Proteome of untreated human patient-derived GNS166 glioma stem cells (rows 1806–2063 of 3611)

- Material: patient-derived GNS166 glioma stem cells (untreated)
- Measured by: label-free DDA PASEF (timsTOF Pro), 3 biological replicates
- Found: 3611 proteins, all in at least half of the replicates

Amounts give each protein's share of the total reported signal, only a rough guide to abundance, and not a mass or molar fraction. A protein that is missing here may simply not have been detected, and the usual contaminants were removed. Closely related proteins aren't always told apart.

Symbol	Protein id	Protein	Share (ppm)
NOC3L	Q8WTT2	Nucleolar complex protein 3 homolog	73
TRIM22	Q8IYM9	E3 ubiquitin-protein ligase TRIM22	73
ITPR3	Q14573	Inositol 1,4,5-trisphosphate-gated calcium channel ITPR3	73
GNAQ	P50148	Guanine nucleotide-binding protein G(q) subunit alpha	73
COPG2	Q9UBF2	Coatomer subunit gamma-2	73
SIL1	Q9H173	Nucleotide exchange factor SIL1	73
JAGN1	Q8N5M9	Protein jagunal homolog 1	73
KIAA1217	Q5T5P2	Sickle tail protein homolog	73
RPF2	Q9H7B2	Ribosome production factor 2 homolog	73
SDC1	P18827	Syndecan-1	73
CNOT9	Q92600	CCR4-NOT transcription complex subunit 9	72
RRP8	O43159	Ribosomal RNA-processing protein 8	72
SUPT5H	O00267	Transcription elongation factor SPT5	72
LAS1L	Q9Y4W2	Ribosomal biogenesis protein LAS1L	72
GNPDA1	P46926	Glucosamine-6-phosphate deaminase 1	72
SMAD2	Q15796	Mothers against decapentaplegic homolog 2	72
SKIC2	Q15477	Superkiller complex protein 2	72
MDC1	Q14676	Mediator of DNA damage checkpoint protein 1	72
RANBP3	Q9H6Z4	Ran-binding protein 3	72
EBNA1BP2	Q99848	Probable rRNA-processing protein EBP2	72
RAB3GAP2	Q9H2M9	Rab3 GTPase-activating protein non-catalytic subunit	72
TWF2	Q6IBS0	Twinfilin-2	72
HEXIM1	O94992	Protein HEXIM1	72
SLC25A22	Q9H936	Mitochondrial glutamate carrier 1	71
TPP1	O14773	Tripeptidyl-peptidase 1	71
UCHL5	Q9Y5K5	Ubiquitin carboxyl-terminal hydrolase isozyme L5	71
TPP2	P29144	Tripeptidyl-peptidase 2	71
ATP6V1H	Q9UI12	V-type proton ATPase subunit H	71
PDCD10	Q9BUL8	Programmed cell death protein 10	71
EIF2B3	Q9NR50	Translation initiation factor eIF2B subunit gamma	71
LAMC1	P11047	Laminin subunit gamma-1	71
RAD21	O60216	Double-strand-break repair protein rad21 homolog	71
WBP11	Q9Y2W2	WW domain-binding protein 11	71
CSTF1	Q05048	Cleavage stimulation factor subunit 1	71
STK24	Q9Y6E0	Serine/threonine-protein kinase 24	71
CUL2	Q13617	Cullin-2	71
DYNLL1	P63167	Dynein light chain 1, cytoplasmic	71
COPS6	Q7L5N1	COP9 signalosome complex subunit 6	71
SDHC	Q99643	Succinate dehydrogenase cytochrome b560 subunit, mitochondrial	71
MAP4K4	O95819	Mitogen-activated protein kinase kinase kinase kinase 4	71
PPME1	Q9Y570	Protein phosphatase methylesterase 1	71
CDKN2AIP	Q9NXV6	CDKN2A-interacting protein	71
GALNT7	Q86SF2	N-acetylgalactosaminyltransferase 7	71
APOBEC3C	Q9NRW3	DNA dC->dU-editing enzyme APOBEC-3C	71
PSMG1	O95456	Proteasome assembly chaperone 1	70
RBM3	P98179	RNA-binding protein 3	70
AAAS	Q9NRG9	Aladin	70
SLC27A3	Q5K4L6	Long-chain fatty acid transport protein 3	70
KIF2A	O00139	Kinesin-like protein KIF2A	70
CIP2A	Q8TCG1	Protein CIP2A	70
RDH14	Q9HBH5	Retinol dehydrogenase 14	70
CSTF3	Q12996	Cleavage stimulation factor subunit 3	70
NCAPD3	P42695	Condensin-2 complex subunit D3	70
PTBP3	O95758	Polypyrimidine tract-binding protein 3	70
DNAJC8	O75937	DnaJ homolog subfamily C member 8	70
EXOSC2	Q13868	Exosome complex component RRP4	70
CDC73	Q6P1J9	Parafibromin	70
GTF2F1	P35269	General transcription factor IIF subunit 1	70
HDAC2	Q92769	Histone deacetylase 2	70
PCYOX1	Q9UHG3	Prenylcysteine oxidase 1	70
TBCE	Q15813	Tubulin-specific chaperone E	70
DIABLO	Q9NR28	Diablo IAP-binding mitochondrial protein	70
ATP6V1C1	P21283	V-type proton ATPase subunit C 1	70
PRCC	Q92733	Proline-rich protein PRCC	69
PPFIBP1	Q86W92	Liprin-beta-1	69
ALG1	Q9BT22	Chitobiosyldiphosphodolichol beta-mannosyltransferase	69
POLA1	P09884	DNA polymerase alpha catalytic subunit	69
MAPK14	Q16539	Mitogen-activated protein kinase 14	69
CAMSAP2	Q08AD1	Calmodulin-regulated spectrin-associated protein 2	69
LPCAT3	Q6P1A2	Lysophospholipid acyltransferase 5	69
SEC24A	O95486	Protein transport protein Sec24A	68
COPZ1	P61923	Coatomer subunit zeta-1	68
PSMB6	P28072	Proteasome subunit beta type-6	68
MAT2B	Q9NZL9	Methionine adenosyltransferase 2 subunit beta	68
GATAD2B	Q8WXI9	Transcriptional repressor p66-beta	68
UBE2O	Q9C0C9	(E3-independent) E2 ubiquitin-conjugating enzyme	68
POLD1	P28340	DNA polymerase delta catalytic subunit	68
CPT2	P23786	Carnitine O-palmitoyltransferase 2, mitochondrial	67
NDUFA10	O95299	NADH dehydrogenase [ubiquinone] 1 alpha subcomplex subunit 10, mitochondrial	67
FXR2	P51116	RNA-binding protein FXR2	67
EXOC2	Q96KP1	Exocyst complex component 2	67
MYG1	Q9HB07	MYG1 exonuclease	67
KLC1	Q07866	Kinesin light chain 1	67
NIFK	Q9BYG3	MKI67 FHA domain-interacting nucleolar phosphoprotein	67
TRIM24	O15164	Transcription intermediary factor 1-alpha	67
CLASP1	Q7Z460	CLIP-associating protein 1	66
HBS1L	Q9Y450	HBS1-like protein	66
PDK3	Q15120	[Pyruvate dehydrogenase (acetyl-transferring)] kinase isozyme 3, mitochondrial	66
CTSA	P10619	Lysosomal protective protein	66
PRKAG1	P54619	5'-AMP-activated protein kinase subunit gamma-1	66
FBXO7	Q9Y3I1	F-box only protein 7	66
NDUFS7	O75251	NADH dehydrogenase [ubiquinone] iron-sulfur protein 7, mitochondrial	66
UQCC1	Q9NVA1	Ubiquinol-cytochrome c reductase complex assembly factor 1	66
MRPS16	Q9Y3D3	Small ribosomal subunit protein bS16m	66
AP2S1	P53680	AP-2 complex subunit sigma	66
FECH	P22830	Ferrochelatase, mitochondrial	66
ELP3	Q9H9T3	Elongator complex protein 3	66
PRMT3	O60678	Protein arginine N-methyltransferase 3	66
NCAM1	P13591	Neural cell adhesion molecule 1	66
ASL	P04424	Argininosuccinate lyase	66
USP10	Q14694	Ubiquitin carboxyl-terminal hydrolase 10	66
SEC24D	O94855	Protein transport protein Sec24D	66
CLTA	P09496	Clathrin light chain A	66
TMBIM6	P55061	Bax inhibitor 1	66
FERMT2	Q96AC1	Fermitin family homolog 2	66
PAPOLA	P51003	Poly(A) polymerase alpha	65
PSPC1	Q8WXF1	Paraspeckle component 1	65
PAIP1	Q9H074	Polyadenylate-binding protein-interacting protein 1	65
PDCD11	Q14690	Protein RRP5 homolog	65
AQR	O60306	RNA helicase aquarius	65
COX5A	P20674	Cytochrome c oxidase subunit 5A, mitochondrial	65
NUCKS1	Q9H1E3	Nuclear ubiquitous casein and cyclin-dependent kinase substrate 1	65
WRNIP1	Q96S55	ATPase WRNIP1	65
CDK6	Q00534	Cyclin-dependent kinase 6	65
GOLGA4	Q13439	Golgin subfamily A member 4	65
ZNF207	O43670	BUB3-interacting and GLEBS motif-containing protein ZNF207	65
NADK2	Q4G0N4	NAD kinase 2, mitochondrial	64
SRI	P30626	Sorcin	64
SRP19	P09132	Signal recognition particle 19 kDa protein	64
MARCKSL1	P49006	MARCKS-related protein	64
TPD52	P55327	Tumor protein D52	64
APOO	Q9BUR5	MICOS complex subunit MIC26	64
CAB39	Q9Y376	Calcium-binding protein 39	64
MMS19	Q96T76	MMS19 nucleotide excision repair protein homolog	64
WASHC5	Q12768	WASH complex subunit 5	64
INTS3	Q68E01	Integrator complex subunit 3	64
RAP1GDS1	P52306	Rap1 GTPase-GDP dissociation stimulator 1	64
ARMCX1	Q9P291	Armadillo repeat-containing X-linked protein 1	64
STX4	Q12846	Syntaxin-4	63
YBX3	P16989	Y-box-binding protein 3	63
PLD3	Q8IV08	5'-3' exonuclease PLD3	63
SNX9	Q9Y5X1	Sorting nexin-9	63
PTK2	Q05397	Focal adhesion kinase 1	63
GOSR1	O95249	Golgi SNAP receptor complex member 1	63
TNPO2	O14787	Transportin-2	63
DDX39A	O00148	ATP-dependent RNA helicase DDX39A	63
ADGRE5	P48960	Adhesion G protein-coupled receptor E5	63
HECTD1	Q9ULT8	E3 ubiquitin-protein ligase HECTD1	63
DDX18	Q9NVP1	ATP-dependent RNA helicase DDX18	63
SRM	P19623	Spermidine synthase	63
GSPT1	P15170	Eukaryotic peptide chain release factor GTP-binding subunit ERF3A	63
SPART	Q8N0X7	Spartin	63
FKBP15	Q5T1M5	FK506-binding protein 15	63
TMED2	Q15363	Transmembrane emp24 domain-containing protein 2	63
EIF2D	P41214	Eukaryotic translation initiation factor 2D	62
DCUN1D1	Q96GG9	DCN1-like protein 1	62
LMF2	Q9BU23	Lipase maturation factor 2	62
AIFM2	Q9BRQ8	Ferroptosis suppressor protein 1	62
JMJD6	Q6NYC1	Bifunctional arginine demethylase and lysyl-hydroxylase JMJD6	62
PRRC1	Q96M27	Protein PRRC1	62
CHAF1B	Q13112	Chromatin assembly factor 1 subunit B	62
DNAAF5	Q86Y56	Dynein axonemal assembly factor 5	62
PSMD14	O00487	26S proteasome non-ATPase regulatory subunit 14	62
GPX8	Q8TED1	Probable glutathione peroxidase 8	62
PARP14	Q460N5	Protein mono-ADP-ribosyltransferase PARP14	62
PRNP	P04156	Major prion protein	62
LANCL1	O43813	Glutathione S-transferase LANCL1	62
TRIP6	Q15654	Thyroid receptor-interacting protein 6	62
PLCB3	Q01970	1-phosphatidylinositol 4,5-bisphosphate phosphodiesterase beta-3	62
FAM114A2	Q9NRY5	Protein FAM114A2	62
ARHGAP29	Q52LW3	Rho GTPase-activating protein 29	62
STX5	Q13190	Syntaxin-5	62
LZTS1	Q9Y250	Leucine zipper putative tumor suppressor 1	62
MBD2	Q9UBB5	Methyl-CpG-binding domain protein 2	61
GRSF1	Q12849	G-rich sequence factor 1	61
BCAM	P50895	Basal cell adhesion molecule	61
PHIP	Q8WWQ0	PH-interacting protein	61
DUSP3	P51452	Dual specificity protein phosphatase 3	61
LAMB1	P07942	Laminin subunit beta-1	61
IK	Q13123	Protein Red	61
GBA1	P04062	Lysosomal acid glucosylceramidase	61
SCFD2	Q8WU76	Sec1 family domain-containing protein 2	61
RNMT	O43148	mRNA cap guanine-N(7) methyltransferase	61
VASP	P50552	Vasodilator-stimulated phosphoprotein	61
TOX4	O94842	TOX high mobility group box family member 4	61
DENR	O43583	Density-regulated protein	61
FUBP3	Q96I24	Far upstream element-binding protein 3	61
RHOT2	Q8IXI1	Mitochondrial Rho GTPase 2	61
ARHGEF1	Q92888	Rho guanine nucleotide exchange factor 1	60
RAI14	Q9P0K7	Ankycorbin	60
ETFDH	Q16134	Electron transfer flavoprotein-ubiquinone oxidoreductase, mitochondrial	60
HDHD5	Q9BXW7	Haloacid dehalogenase-like hydrolase domain-containing 5	60
GLOD4	Q9HC38	Glyoxalase domain-containing protein 4	60
FASTKD2	Q9NYY8	FAST kinase domain-containing protein 2, mitochondrial	60
MED14	O60244	Mediator of RNA polymerase II transcription subunit 14	60
AK1	P00568	Adenylate kinase isoenzyme 1	60
SMPD4	Q9NXE4	Sphingomyelin phosphodiesterase 4	60
NFIB	O00712	Nuclear factor 1 B-type	60
MCCC1	Q96RQ3	Methylcrotonoyl-CoA carboxylase subunit alpha, mitochondrial	59
MRPL12	P52815	Large ribosomal subunit protein bL12m	59
IPO4	Q8TEX9	Importin-4	59
SMARCE1	Q969G3	SWI/SNF-related matrix-associated actin-dependent regulator of chromatin subfamily E member 1	59
LIN7C	Q9NUP9	Protein lin-7 homolog C	59
LGALS3	P17931	Galectin-3	59
ASH2L	Q9UBL3	Set1/Ash2 histone methyltransferase complex subunit ASH2	59
GOLGA3	Q08378	Golgin subfamily A member 3	59
FKBP8	Q14318	Peptidyl-prolyl cis-trans isomerase FKBP8	59
AMPD2	Q01433	AMP deaminase 2	59
RACGAP1	Q9H0H5	Rac GTPase-activating protein 1	59
ANAPC7	Q9UJX3	Anaphase-promoting complex subunit 7	59
SEH1L	Q96EE3	Nucleoporin SEH1	59
LLGL1	Q15334	Lethal(2) giant larvae protein homolog 1	59
MARCHF5	Q9NX47	E3 ubiquitin-protein ligase MARCHF5	59
SMARCA1	P28370	SWI/SNF-related matrix-associated actin-dependent regulator of chromatin subfamily A member 1	59
PLCD1	P51178	1-phosphatidylinositol 4,5-bisphosphate phosphodiesterase delta-1	59
PPIL1	Q9Y3C6	Peptidyl-prolyl cis-trans isomerase-like 1	59
MECP2	P51608	Methyl-CpG-binding protein 2	59
GTPBP1	O00178	GTP-binding protein 1	59
PTDSS1	P48651	Phosphatidylserine synthase 1	59
SMC2	O95347	Structural maintenance of chromosomes protein 2	59
MRPS18A	Q9NVS2	Large ribosomal subunit protein mL66	58
DGLUCY	Q7Z3D6	D-glutamate cyclase, mitochondrial	58
TFG	Q92734	Protein TFG	58
SFXN3	Q9BWM7	Sideroflexin-3	58
SMCHD1	A6NHR9	Structural maintenance of chromosomes flexible hinge domain-containing protein 1	58
SH3BP4	Q9P0V3	SH3 domain-binding protein 4	58
EMG1	Q92979	Ribosomal RNA small subunit methyltransferase NEP1	58
UTP20	O75691	Small subunit processome component 20 homolog	58
SARM1	Q6SZW1	NAD(+) hydrolase SARM1	58
UROD	P06132	Uroporphyrinogen decarboxylase	58
PITPNB	P48739	Phosphatidylinositol transfer protein beta isoform	58
SYNGR1	O43759	Synaptogyrin-1	58
RAVER1	Q8IY67	Ribonucleoprotein PTB-binding 1	58
BTAF1	O14981	TATA-binding protein-associated factor 172	58
MOV10	Q9HCE1	Helicase MOV-10	58
SNX6	Q9UNH7	Sorting nexin-6	58
BMS1	Q14692	Ribosome biogenesis protein BMS1 homolog	58
ALG5	Q9Y673	Dolichyl-phosphate beta-glucosyltransferase	58
MRPL21	Q7Z2W9	Large ribosomal subunit protein bL21m	58
EZH2	Q15910	Histone-lysine N-methyltransferase EZH2	58
PDCD5	O14737	Programmed cell death protein 5	58
MRPL23	Q16540	Large ribosomal subunit protein uL23m	57
ATP6V1D	Q9Y5K8	V-type proton ATPase subunit D	57
APOOL	Q6UXV4	MICOS complex subunit MIC27	57
HTT	P42858	Huntingtin	57
LIG3	P49916	DNA ligase 3	57
ITGA6	P23229	Integrin alpha-6	57
AUP1	Q9Y679	Lipid droplet-regulating VLDL assembly factor AUP1	57
ARF5	P84085	ADP-ribosylation factor 5	57
INTS1	Q8N201	Integrator complex subunit 1	57
AKR7A2	O43488	Aflatoxin B1 aldehyde reductase member 2	57
NMD3	Q96D46	60S ribosomal export protein NMD3	57
NUSAP1	Q9BXS6	Nucleolar and spindle-associated protein 1	57
AURKA	O14965	Aurora kinase A	57
PNPT1	Q8TCS8	Polyribonucleotide nucleotidyltransferase 1, mitochondrial	57
SACS	Q9NZJ4	Sacsin	57
PSAP	P07602	Prosaposin	57
ADD3	Q9UEY8	Gamma-adducin	57
AHSA1	O95433	Activator of 90 kDa heat shock protein ATPase homolog 1	56
RPA2	P15927	Replication protein A 32 kDa subunit	56
MORF4L1	Q9UBU8	Mortality factor 4-like protein 1	56
WDR6	Q9NNW5	tRNA (34-2'-O)-methyltransferase regulator WDR6	56
DAG1	Q14118	Dystroglycan 1	56
CEP170	Q5SW79	Centrosomal protein of 170 kDa	56
TPMT	P51580	Thiopurine S-methyltransferase	56
GGCX	P38435	Vitamin K-dependent gamma-carboxylase	56
ERBIN	Q96RT1	Erbin	56
FTO	Q9C0B1	Alpha-ketoglutarate-dependent dioxygenase FTO	56